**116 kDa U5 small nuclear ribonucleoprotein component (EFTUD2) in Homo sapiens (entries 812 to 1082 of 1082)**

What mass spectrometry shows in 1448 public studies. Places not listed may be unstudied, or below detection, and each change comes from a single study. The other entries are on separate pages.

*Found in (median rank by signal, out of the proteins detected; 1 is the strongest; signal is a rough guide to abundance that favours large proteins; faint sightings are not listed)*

temporal cortex | rank 2800 of 4800 (2 studies, 2700 to 2800)
femoral artery | rank 2400 of 3600 (1 study)
sperm | rank 2900 of 5000 (4 studies, 1800 to 3400)
brainstem | rank 2600 of 4000 (1 study)

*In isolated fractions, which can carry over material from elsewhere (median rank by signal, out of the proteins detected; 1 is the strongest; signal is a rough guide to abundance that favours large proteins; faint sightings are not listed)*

HEK293 cells, chromatin | rank 37 of 4500 (1 study)
RPE1 cells, chromatin | rank 46 of 4600 (1 study)
fibroblasts, nucleus (Homo sapiens with Murine respirovirus) | rank 71 of 6600 (1 study)
fibroblasts, nucleus | rank 71 of 6600 (1 study)
KBM-7 cells, chromatin | rank 56 of 3200 (1 study)
HAP1 cells, nucleus | rank 62 of 2400 (1 study)
AGS cells, extracellular vesicles | rank 52 of 1400 (1 study)
HEK293F cells, nucleus | rank 110 of 5100 (1 study)
AGS cells, extracellular vesicles (Homo sapiens with Helicobacter pylori) | rank 64 of 1600 (1 study)
metastatic melanoma tissue, extracellular vesicles | rank 130 of 6000 (1 study)
Jurkat cells, nucleus | rank 73 of 1900 (1 study)
NCI-H358 tumoroids, extracellular matrix extract | rank 92 of 2500 (1 study)
keratinocytes, integrin adhesion complexes | rank 72 of 1500 (1 study)
REH cells, nucleus | rank 75 of 1400 (1 study)
HL-60 cells, nucleus | rank 79 of 1300 (1 study)
U2OS cells, chromatin | rank 130 of 3600 (2 studies, 72 to 190)
RT4 cells, amyloid fraction | rank 82 of 1300 (1 study)
HEK293T cells, microsomes | rank 180 of 6400 (1 study)
HCT116 cells, nucleus | rank 130 of 3100 (4 studies, 26 to 210)
HEK293 cells, Sarkosyl-soluble fraction | rank 130 of 3300 (1 study)
naive pluripotent stem cells, chromatin | rank 180 of 5600 (1 study)
fetal cortex cerebroids, insoluble extracellular matrix fraction | rank 120 of 2500 (1 study)
Huh7 cells, nucleus | rank 160 of 4200 (1 study)
primary NK cells, extracellular vesicles | rank 100 of 1700 (1 study)
foreskin fibroblasts, nucleus | rank 170 of 4500 (1 study)
iPSC-derived cortical neurons, insoluble fraction | rank 160 of 3200 (1 study)
HEK293 cells, polysome fractions 9-10 | rank 160 of 2900 (1 study)
brain microvascular endothelial cells, extracellular vesicles | rank 130 of 1500 (3 studies, 92 to 400)
K562 cells, lysosomal insoluble fraction | rank 200 of 3600 (1 study)
U2OS cells, microtubule-enriched residue | rank 180 of 2800 (1 study)
BEAS-2B cells, nucleus | rank 210 of 3600 (1 study)
NCI-H358 cells in decellularized lung scaffold, extracellular matrix extract (Homo sapiens with Rattus norvegicus) | rank 190 of 3000 (1 study)
SH-SY5Y cells, extracellular neuromelanin-like granules | rank 160 of 1900 (1 study)
HEK293T cells, FUS droplets | rank 180 of 2400 (1 study)
HEK293 cells, cytosol | rank 180 of 2200 (2 studies, 130 to 230)
myeloma cell lines, cell surface | rank 110 of 850 (1 study)
HEK293 cells, nucleus | rank 140 of 1200 (1 study)
pancreatic cancer cell lines, culture medium | rank 280 of 4100 (1 study)
rhabdomyosarcoma cells, membranes | rank 290 of 4500 (1 study)
brain microvessels, microvessels | rank 180 of 1600 (1 study)
IMR-90 cells, insoluble fraction | rank 410 of 7300 (1 study)
kidney organoids, extracellular matrix | rank 280 of 3500 (1 study)
HEK293 cells, nucleoplasm | rank 290 of 3700 (2 studies, 290 to 300)
MDA-MB-231 cells, nucleus | rank 330 of 4600 (1 study)
kidney organoids, cellular fraction | rank 310 of 4100 (1 study)
RS4;11 cells, cell surface | rank 260 of 2600 (1 study)
PC-3 cells, membranes | rank 340 of 4600 (1 study)
THP-1 macrophages, culture medium | rank 180 of 1200 (1 study)
HEK293 cells, polysome fractions 11-20 | rank 240 of 2300 (1 study)
K562 cells, NP-40-soluble fraction | rank 380 of 5400 (1 study)
U2OS cells, nucleus | rank 250 of 2300 (2 studies, 220 to 280)
HCT116 cells, cytoplasm | rank 300 of 3200 (1 study)
MDA-MB-231 cells, culture medium | rank 260 of 2300 (2 studies, 100 to 410)
lung cancer cell lines, culture medium | rank 340 of 4100 (1 study)
MIA PaCa-2 cells, membranes | rank 250 of 2300 (1 study)
EBV B lymphoblastoid cells, cell surface | rank 290 of 2700 (1 study)
HEK293 cells, soluble fraction | rank 360 of 4300 (1 study)
BLaER1 cells, chromatin | rank 390 of 4800 (1 study)
colorectal cancer cell lines, culture medium | rank 370 of 4100 (1 study)
B-ALL cell lines, cell surface | rank 160 of 750 (1 study)
PNT2 cells, membranes | rank 320 of 3000 (1 study)
ARH-77 cells, cell surface | rank 300 of 2500 (1 study)
SU-DHL-5 cells, chromatin | rank 370 of 3400 (1 study)
Expi293F cells, extracellular vesicles | rank 350 of 2900 (1 study)
virions (Zaire ebolavirus with Homo sapiens) | rank 370 of 3300 (1 study)
engineered vascular tissue, ECM-enriched extract (guanidine) | rank 610 of 7800 (1 study)
fibroblasts, cytosol | rank 540 of 6100 (1 study)
LAPC-4 cells, extracellular vesicles | rank 520 of 5600 (1 study)
A549 cells, nucleus | rank 270 of 1500 (1 study)
HIPEC cells, extracellular vesicles (Homo sapiens with Human betaherpesvirus 5) | rank 340 of 2300 (1 study)
cancer-associated fibroblasts, culture medium | rank 460 of 4100 (1 study)
MCF-7 cells, extracellular vesicles | rank 330 of 2000 (4 studies, 240 to 450)
MDA-MB-468 cells, culture medium | rank 360 of 2400 (1 study)
BV-173 cells, cell surface | rank 360 of 2500 (1 study)
RPMI 8226 cells, cell surface | rank 400 of 2900 (2 studies, 340 to 450)
fibroblasts, cytosol (Homo sapiens with Murine respirovirus) | rank 580 of 5900 (1 study)
Huh7 cells, cytoplasm | rank 570 of 5700 (1 study)
REH cells, cell surface | rank 360 of 2300 (1 study)
HEK293 cells, culture medium | rank 330 of 1900 (2 studies, 120 to 550)
HIPEC cells, extracellular vesicles | rank 370 of 2200 (1 study)
Jurkat cells, extracellular vesicles | rank 430 of 3100 (2 studies, 200 to 670)
coronary artery endothelial cells, nucleus | rank 270 of 1200 (1 study)
H1703 cells, culture medium | rank 260 of 1100 (1 study)
NGP cells, plasma membrane | rank 590 of 5500 (1 study)
cerebral cortex, microvessels | rank 640 of 6100 (1 study)
fetal cortex cerebroids, cellular CHAPS-soluble fraction | rank 430 of 2700 (1 study)
liver, RIPA-soluble fraction | rank 390 of 2200 (1 study)
K562 cells, extracellular vesicles | rank 340 of 1700 (2 studies)
NCCIT cells, membranes | rank 480 of 3400 (1 study)
AMO-1 cells, cell surface | rank 430 of 2600 (3 studies, 370 to 650)
SW480 cells, extracellular vesicles | rank 380 of 2000 (1 study)
BEL-1 cells, cell surface | rank 400 of 2300 (1 study)
L363 cells, cell surface | rank 460 of 3000 (1 study)
liver, RIPA-insoluble fraction | rank 330 of 1600 (1 study)
MIHA cells, extracellular vesicles | rank 360 of 1800 (1 study)
fibroblasts, organelles | rank 710 of 6700 (1 study)
H1299 cells, nuclear inclusions | rank 510 of 3300 (1 study)
DiFi cells, extracellular nanoparticles | rank 320 of 1300 (1 study)
KE-37 cells, centrosomes | rank 490 of 3000 (1 study)
fetal cortex cerebroids, soluble ECM fraction | rank 480 of 2800 (1 study)
SUP-B15 cells, cell surface | rank 440 of 2300 (1 study)
HNSCC cell lines, culture medium | rank 500 of 3000 (1 study)
H522 cells, culture medium | rank 320 of 1300 (1 study)
retina, extracellular vesicles | rank 330 of 1300 (1 study)
pancreatic cancer cell lines, nucleus | rank 490 of 2800 (1 study)
iPSC-derived cardiac fibroblast matrix, decellularized extracellular matrix | rank 700 of 5700 (1 study)
SEM cells, cell surface | rank 450 of 2400 (1 study)
glioblastoma cells, mitochondria-associated membranes | rank 810 of 7500 (1 study)
glioblastoma cells, culture medium | rank 450 of 2300 (2 studies, 340 to 560)
LNCaP cells, extracellular vesicles | rank 580 of 3800 (1 study)
MEG-01 cells, secretome | rank 460 of 2300 (1 study)
KM12L4a cells, culture medium | rank 510 of 2700 (1 study)
KOPN-8 cells, cell surface | rank 450 of 2100 (1 study)
HEK293F cells, cytoplasm | rank 740 of 5700 (1 study)
HEK293F cells, cytosol | rank 530 of 2900 (1 study)
LoVo cells, extracellular vesicles | rank 440 of 2000 (1 study)
PC-3 cells, extracellular vesicles | rank 600 of 3600 (1 study)
MDA-MB-231 cells, sheddome supernatant | rank 460 of 2100 (1 study)
MHCC97L cells, extracellular vesicles | rank 390 of 1500 (1 study)
HEK293 cells, exported nanoparticle-condensate complexes | rank 520 of 2500 (1 study)
COLO 205 cells, extracellular vesicles | rank 480 of 2100 (1 study)
HD-MB03 cells, nucleus | rank 490 of 2200 (1 study)
JEG-3 cells, extracellular vesicles | rank 420 of 1600 (1 study)
HEK293F cells, sucrose cushion pellet | rank 470 of 2000 (1 study)
HBEC34-KT cells, culture medium | rank 750 of 5000 (1 study)
trophectoderm stem cells, nanovesicles | rank 480 of 2100 (1 study)
MHCCLM3 cells, extracellular vesicles | rank 400 of 1500 (1 study)
SK-BR-3 cells, membranes | rank 530 of 2500 (1 study)
HEK293T cells, culture medium | rank 420 of 1600 (1 study)
HEK293T cells, extracellular vesicles | rank 500 of 2100 (3 studies, 150 to 520)
RKO cells, culture medium | rank 510 of 2200 (1 study)
fibroblasts, organelles (Homo sapiens with Murine respirovirus) | rank 900 of 6700 (1 study)
engineered vascular tissue, soluble extract | rank 1000 of 8100 (1 study)
MIA PaCa-2 cells, culture medium | rank 570 of 2600 (2 studies, 540 to 600)
Huh7 cells, culture medium | rank 420 of 1400 (1 study)
HCT116 cells, membranes | rank 630 of 3100 (2 studies, 270 to 990)
C-33 A cells, cytoplasm | rank 550 of 2300 (1 study)
BEAS-2B cells, cytoplasm | rank 710 of 3800 (1 study)
HEK293 cells, mitochondria | rank 950 of 6900 (3 studies, 920 to 1400)
TOM-1 cells, cell surface | rank 570 of 2300 (1 study)
Caco-2 cells, extracellular vesicles | rank 490 of 1700 (1 study)
MOLM-13 cells, mitochondria | rank 550 of 2100 (1 study)
HCT116 cells, extracellular vesicles | rank 520 of 1800 (1 study)
MDA-MB-231 cells, extracellular vesicles | rank 560 of 2000 (1 study)
MDS-L cells, nucleus | rank 610 of 2400 (1 study)
SW480 cells, culture medium | rank 610 of 2200 (1 study)
HCT116 cells, culture medium | rank 630 of 2400 (1 study)
16HBE14o- cells, microvesicles | rank 820 of 3800 (1 study)
U937 cells, culture medium | rank 610 of 2100 (1 study)
K562 cells, lysosomes | rank 820 of 3700 (1 study)
NB-EBC1 cells, plasma membrane | rank 980 of 5000 (1 study)
retina, lysis buffer extract | rank 940 of 4400 (1 study)
MOLM-14 cells, extracellular vesicles | rank 780 of 2800 (1 study)
NLF cells, plasma membrane | rank 1000 of 4300 (1 study)
retina, RIPA buffer extract | rank 1000 of 4600 (1 study)
myoblasts, membranes | rank 850 of 3000 (1 study)
PANC-1 cells, culture medium | rank 830 of 2800 (1 study)
iPSC-derived astrocytes, extracellular vesicles (Homo sapiens with JC polyomavirus) | rank 950 of 3600 (1 study)
liver, low-speed pellet | rank 950 of 3600 (1 study)
HUVEC, culture medium | rank 930 of 3100 (1 study)
A549 cells, early endosomes (Homo sapiens with Influenza A virus) | rank 1500 of 7400 (1 study)
ASC52telo cells, extracellular vesicles | rank 1100 of 3700 (1 study)
SH-SY5Y cells, plasma membrane | rank 1200 of 4600 (1 study)
IMR-90 cells, soluble fraction | rank 1500 of 7100 (1 study)
neuroblastoma xenograft, plasma membrane | rank 1200 of 4500 (1 study)
SK-N-AS cells, plasma membrane | rank 1200 of 4400 (1 study)
IMR-5 cells, plasma membrane | rank 1200 of 4500 (1 study)
A549 cells, late endosomes (Homo sapiens with Influenza A virus) | rank 1600 of 7200 (1 study)
LS1034 cells, culture medium | rank 1700 of 5700 (1 study)
angular gyrus, sarkosyl-insoluble fraction | rank 1900 of 7500 (1 study)

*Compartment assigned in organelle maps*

nucleus | U2OS cells, NCI-H1568 cells, NCI-H727 cells, liver, HEK293 cells, SGBS preadipocytes, THP-1 cells, HCT116 cells, CFBE41o- cells

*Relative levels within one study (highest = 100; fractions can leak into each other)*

RS4;11 cells cell surface 100, EBV B lymphoblastoid cells cell surface 70, REH cells cell surface 64, BV-173 cells cell surface 55, down to TOM-1 cells cell surface 36
KYSE-270 cells 100, SU.86.86 cells 69, COR-L24 cells 43, TT cells 40
PNT2 cells membranes 100, SK-BR-3 cells membranes 57, Caco-2 cells membranes 9
fractions of trophectoderm stem cells: whole 100, nanovesicles 79, extracellular vesicles 5
stromal vascular fraction 100, white adipose tissue 53, adipocytes 43
HEK293T cells 100, HCT116 cells 80, U2OS cells 62, RPE1 cells 54
H929 cells extracellular vesicles 100, MM.1S cells extracellular vesicles 22, U266 cells extracellular vesicles 10
Panc 10.05 cells 100, MIA PaCa-2 cells 40, HPAC cells 30, PANC-1 cells 29, down to AsPC-1 cells 22
NCI-H23 cells culture medium 100, NCI-H1975 cells culture medium 74, NCI-H1437 cells culture medium 50
fractions of neural stem cells: nucleus 100, whole 31, cytosol 30
fractions of MDA-MB-231 cells: large extracellular vesicles 100, small extracellular vesicles 82, blebbisomes 50, motile vesicles 24

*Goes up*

colorectal adenocarcinoma vs matched benign colonic mucosa, in colorectal adenocarcinoma tissue of colorectal cancer patients vs colonic mucosa of colorectal cancer patients: 1.7-fold (n=15)
Barrett's esophagus vs normal esophagus, in esophageal biopsies from humans: 1.8-fold (n=5)
MG132 vs DMSO in complete medium, in human HEK293T cells: 1.7-fold (n=4)
MG132 vs DMSO in cysteine-free medium, in human HEK293T cells: 2.6-fold (n=4)
HNF4A DNA-binding domain deletion vs wild type, at day 16, in immature hepatocytes (day 16 of differentiation) derived from human embryonic stem cells: 1.6-fold (n=4)
poliovirus (3 h) vs mock, in polysomes isolated from human Huh7 cells: 2.7-fold (n=3)
poliovirus (4 h) vs mock, in polysomes isolated from human Huh7 cells: 1.8-fold (n=3)
iPSC 201B7 vs parental dermal fibroblasts, in human induced pluripotent stem cells 201B7 vs human dermal fibroblasts HDF1388 in culture: 1.5-fold (n=3)
aneurysm tissue without thrombus vs control aorta, in infrarenal abdominal aorta tissue from human adults: 3.2-fold (n=5)
hepatocellular carcinoma tumor vs adjacent non-tumor tissue, in liver tissue from patients with hepatocellular carcinoma: 2.1-fold (n=124)
hepatocellular carcinoma tumor vs matched adjacent non-tumor tissue, in liver tissue of hepatocellular carcinoma patients: 1.5-fold (n=8)
severe alcohol-related hepatitis vs healthy liver, in RIPA-soluble protein fraction of human liver tissue: 1.5-fold (n=11)
fibrotic honeycomb airways vs non-fibrotic control airways, in airway cells laser-microdissected from human lung tissue sections: 1.9-fold (n=6)
pancreatoblastoma vs normal, in formalin-fixed paraffin-embedded pancreas tissue from people: 1.7-fold (n=9)
2 days after wounding vs 1 day after wounding, in full-thickness skin biopsies from leg wounds of healthy older adults: 1.4-fold (n=14)
7 days after wounding vs 1 day after wounding, in full-thickness skin biopsies from leg wounds of healthy older adults: 1.4-fold (n=14)
TNF plus Smac mimetic plus IDN-6556 (3 h) vs untreated, in culture supernatant of human U937 cells: 2-fold (n=4)
TNF plus Smac mimetic plus IDN-6556 (7 h) vs untreated, in culture supernatant of human U937 cells: 2.5-fold (n=4)

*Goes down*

cortical organoids (BrainPhys medium) vs undifferentiated iPSCs, in 10-week cortical organoids differentiated from human induced pluripotent stem cells vs human induced pluripotent stem cells (UCLiOO017-A-1 line): 1.8-fold (n=3)
3D bioreactor vs 2D plate culture, exomeres, in conditioned medium of human DiFi colorectal cancer cells: 5.2-fold (n=3)
3D bioreactor vs 2D plate culture, supermeres, in conditioned medium of human DiFi colorectal cancer cells: quantified only in Supermere 2D (n=3)
ionizing radiation-induced senescence vs proliferating cells, in human hTERT RPE-1 retinal pigment epithelial cells: 2-fold (n=4)
Ngn2-induced neurons (18 days) vs hiPSCs, in human hiPSC-derived Ngn2-induced neurons vs human hiPSCs: 1.6-fold (n=2)
day 1 vs day 0 of neuronal differentiation, in H9 human embryonic stem cells differentiating into induced neurons by NGN2 induction: 1.6-fold (n=2)
day 2 vs day 0 of neuronal differentiation, in H9 human embryonic stem cells differentiating into induced neurons by NGN2 induction: 1.8-fold (n=2)
day 4 vs day 0 of neuronal differentiation, in H9 human embryonic stem cells differentiating into induced neurons by NGN2 induction: 1.5-fold (n=2)
day 6 vs day 0 of neuronal differentiation, in H9 human embryonic stem cells differentiating into induced neurons by NGN2 induction: 1.5-fold (n=2); this study has 3 more such comparisons
9 days of differentiation vs undifferentiated iPSCs, in human iPSC-derived NGN2-induced glial-free excitatory neurons (igNeurons) differentiated from iPSCs: 1.8-fold (n=3)
day 40 neurons vs undifferentiated iPSCs, in human iPSC-derived NGN2-induced glial-free excitatory neurons (igNeurons) differentiated from iPSCs: 3.6-fold (n=3)
day 7 of neuronal induction vs undifferentiated iPSCs, in human iPSC-derived cells carrying doxycycline-inducible NGN2, cultured feeder-free: 1.5-fold (n=3)
day 14 of neuronal induction vs undifferentiated iPSCs, in human iPSC-derived cells carrying doxycycline-inducible NGN2, cultured feeder-free: 1.5-fold (n=3)
day 60 vs day 5 of maturation, wild type, in human iPSC-derived cardiomyocytes: 2.1-fold (n=3)
day 60 vs day 5 of maturation, cTnC D65A mutant, in human iPSC-derived cardiomyocytes: 2.6-fold (n=3)
iPSC-derived endothelial cells (day 21) vs undifferentiated iPSCs, in human iPSC-derived endothelial cells vs human induced pluripotent stem cells: 2-fold (n=3)
day 28 of neuronal differentiation vs undifferentiated iPSCs, in human KOLF2.1J iPSCs differentiated into neurons in culture: 1.6-fold (n=5)
day 17 of differentiation vs day 0 iPSCs, in human Ff-I01 iPSCs differentiated into hepatocyte-like cells in 2D culture: 1.3-fold (n=2)
day 21 of differentiation vs day 0 iPSCs, in human Ff-I01 iPSCs differentiated into hepatocyte-like cells in 2D culture: 1.9-fold (n=3)
ATP6V1E1 knockdown vs non-targeting control, in lysosomes isolated by Lyso-IP from human K562 CRISPRi cells (total lysosomal extract): 1.5-fold (n=3)
lymphocyte-rich hepatocellular carcinoma vs adjacent normal tissue, in formalin-fixed paraffin-embedded liver tissue from patients with hepatocellular carcinoma: 1.5-fold (n=13)
day 15 of differentiation vs day 0, wild type, in human LUHMES cells differentiated towards neurons in culture: 1.5-fold (n=3)
palbociclib (7 days) vs DMSO, in serum-containing medium, in human MDA-MB-231 breast cancer cells: 1.7-fold (n=2)
palbociclib (7 days) vs DMSO, serum-free medium for the last 24 h, in human MDA-MB-231 breast cancer cells: 1.5-fold (n=3)
palbociclib (7 days) vs DMSO, in serum-free culture medium of human MDA-MB-231 breast cancer cells: 1.4-fold (n=3)
formalin-fixed paraffin-embedded vs fresh frozen preservation, in WHO grade I meningioma tumour tissue from patients: 2.4-fold (n=8)
5 uM brequinar (7 days) vs DMSO, in human PaTu-8902 pancreatic cancer cells: 1.4-fold (n=3)
day 8 vs day 0 of neuronal induction, 2D culture, in human ReNcell neural stem cells differentiated into neurons: 1.6-fold (n=2)
day 18 vs day 0 of neuronal induction, 2D culture, in human ReNcell neural stem cells differentiated into neurons: 1.8-fold (n=2)
aging vs control, in human WI-38 fibroblast cells: 1.8-fold

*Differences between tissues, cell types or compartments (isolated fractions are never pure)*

embryonal carcinoma cells vs foreskin fibroblasts, in Homo sapiens: 1.9-fold higher (n=3)
primary adipocytes vs stromal vascular fraction, in Homo sapiens: 2.4-fold lower (n=7)
nucleus vs cytosol, resting cells, in Homo sapiens CD4+ T cells: 4.9-fold higher (n=3)
isolated cerebral vessels vs bulk cortical tissue, in cortical brain tissue of healthy adult humans: 6.6-fold higher (n=4)
nucleus vs cytoplasm in mock-infected cells, in Homo sapiens cultured cells: 18-fold higher (n=4)
cultured fibroblasts vs cultured keratinocytes, in Homo sapiens: 2.1-fold lower (n=5)
exomeres vs extracellular vesicle pellet, 2D culture, in conditioned medium of human DiFi colorectal cancer cells: 2.7-fold higher (n=3)
supermeres vs extracellular vesicle pellet, 3D culture, in conditioned medium of human DiFi colorectal cancer cells: quantified only in EV pellet 3D (n=3)
embryonic stem cells vs foreskin fibroblasts, in Homo sapiens: 1.6-fold higher (n=3)
epithelium overlying fibroblastic foci vs IPF alveoli, in laser-capture microdissected formalin-fixed lung tissue from humans: 3.4-fold higher (n=11)
fibroblastic foci vs IPF alveoli, in laser-capture microdissected formalin-fixed lung tissue from humans: 3-fold higher (n=12)
fibroblasts vs iPSCs, in Homo sapiens: 1.4-fold lower (n=3)
foreskin fibroblasts vs H9 embryonic stem cells, in Homo sapiens: 1.3-fold lower (n=3)
foreskin fibroblasts vs HS980 embryonic stem cells, in Homo sapiens: 1.4-fold lower (n=3)
nuclear vs cytoplasmic fraction, mock-infected, in Homo sapiens foreskin fibroblasts: 25-fold higher (n=3)
nuclear fraction vs cytoplasmic fraction, in Homo sapiens HEK293F cells: 7.8-fold higher (n=4)
microsomes vs cell lysate, in human HEK293T cells expressing cleavable epitope-tagged REEP5: 1.4-fold higher (n=3)
microsomes vs cell lysate, in human HEK293T cells expressing cleavable epitope-tagged SEC61b: 1.6-fold higher (n=3)
Huh-7 Lunet hepatoma cells vs HEK293 cells, in Homo sapiens: 1.9-fold lower (n=4)
HUVECs vs iPSCs, in Homo sapiens: 2.4-fold lower (n=3)
neurites vs somata, wild-type ZNF804A, in Homo sapiens iPSC-derived cortical neurons: 2.2-fold lower (n=5)
MoVes vs small EVs, in extracellular vesicles from human MDA-MB-231 breast cancer cells: 3.2-fold lower (n=3)
extracellular vesicle fraction vs soluble factor fraction, in serum-free conditioned medium of human MRC5 lung fibroblasts: 2.5-fold lower (n=5)
nucleus vs whole cell input, in human neural stem cells: 3.2-fold higher (n=4)
nucleus vs cytosol, in human neural stem cells: 3.3-fold higher (n=4)
stroma vs tumor epithelium, in Homo sapiens: 2.9-fold lower (n=15)
PC3 vs 22RV1 cells, both vehicle controls in full medium, in Homo sapiens: 2.6-fold higher (n=2)
SCC-25 cells vs HSC-6 cells, in Homo sapiens: 1.8-fold lower (n=3)
small extracellular vesicles vs cell lysate, in human SW480 colorectal cancer cells: quantified only in SW480 lysate (n=3)
small membrane-bound remnants vs cell lysate, in human SW480 colorectal cancer cells: 8.4-fold lower (n=3)
large extracellular vesicles vs cell lysate, in human SW620 colorectal cancer cells: 77-fold lower (n=3)
small membrane-bound remnants vs cell lysate, in human SW620 colorectal cancer cells: 37-fold lower (n=3)
extracellular vesicles vs whole cell lysate, in Homo sapiens trophectoderm stem cells: 17-fold lower (n=6)
whole adipose tissue vs stromal vascular fraction, in Homo sapiens: 1.8-fold lower (n=7)

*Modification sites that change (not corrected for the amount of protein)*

S19 phosphorylation (Q15029): MRTX1257 (24 h) vs DMSO, in human MIA PaCa-2 pancreatic cancer cells: 1.5-fold higher (n=4)
S19 phosphorylation (Q15029): okadaic acid vs untreated, in human retinal pigment epithelial cells: 1.4-fold lower (n=3)
S948 phosphorylation (Q15029): vvDD-IL2 vaccinia virus infection vs mock, in human PANC-1 pancreatic carcinoma cells: 2-fold higher (n=4)